**Saccharomyces cerevisiae GPI12 N-acetylglucosaminyl-phosphatidylinositol de-N-acetylase [P23797]**

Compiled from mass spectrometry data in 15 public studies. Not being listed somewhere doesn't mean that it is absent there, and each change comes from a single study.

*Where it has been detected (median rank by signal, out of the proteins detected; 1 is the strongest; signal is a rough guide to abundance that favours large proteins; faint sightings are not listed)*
- cultured cells  #2500 of 4200 (8 studies, middle half 2100 to 2800)

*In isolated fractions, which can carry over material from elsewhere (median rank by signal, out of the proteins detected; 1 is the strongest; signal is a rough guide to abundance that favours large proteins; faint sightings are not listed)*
- cultured cells, ER membranes, Elo3 immunoisolation  #300 of 2100 (1 study)
- cultured cells, ER membranes, Rtn1 immunoisolation  #460 of 1600 (1 study)

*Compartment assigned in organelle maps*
- endoplasmic reticulum  yeast cells

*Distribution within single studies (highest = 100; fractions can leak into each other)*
- fractions of cultured cells: ER membranes, Rtn1 immunoisolation 100, carbonate-washed membranes 19, crude membranes 9, whole 5
- fractions of cultured cells: 6,000 g pellet 100, 1,000 g pellet 48, 12,000 g pellet 38, 3,000 g pellet 37, down to 24,000 g pellet 6

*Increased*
- 2 h glycerol at 37°C vs glucose, wild type [Saccharomyces cerevisiae BY4741 cells]: 1.6-fold (n=4)
- 8 mM DTT (2 h) vs untreated [whole-cell homogenate of Saccharomyces cerevisiae (strain SSY122) cells grown in SCD medium]: 2.2-fold (n=3)
- 2 ug/ml tunicamycin (3 h) vs untreated [whole-cell homogenate of Saccharomyces cerevisiae (strain SSY122) cells grown in SCD medium]: 2.2-fold (n=3)
- 37 °C vs 23 °C in wild type [mitochondria isolated from Saccharomyces cerevisiae YPH499 cells]: 1.5-fold (n=4)

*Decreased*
- Zeocin vs untreated, in wild-type cells [chromatin fraction of alpha-factor G1-arrested Saccharomyces cerevisiae cells]: 1.4-fold (n=3)
- desiccated and rehydrated soluble fraction vs total lysate [clarified lysate of Saccharomyces cerevisiae BY4742 cells from log-phase culture]: 3.4-fold (n=3)

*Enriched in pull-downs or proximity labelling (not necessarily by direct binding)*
- HA-PUB1 WT pull-down vs background control pull-down [anti-HA pull-downs from Saccharomyces cerevisiae cell lysates]: quantified only in PUB1 WT (n=5)

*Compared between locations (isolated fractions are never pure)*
- Elo3-isolated ER membranes vs whole cell lysate [Saccharomyces cerevisiae cells expressing Elo3 bait grown in SCD complete medium]: 26-fold higher (n=3)
- Rtn1-isolated ER membranes vs whole cell lysate [Saccharomyces cerevisiae cells expressing Rtn1 bait grown in SCD complete medium]: 21-fold higher (n=3)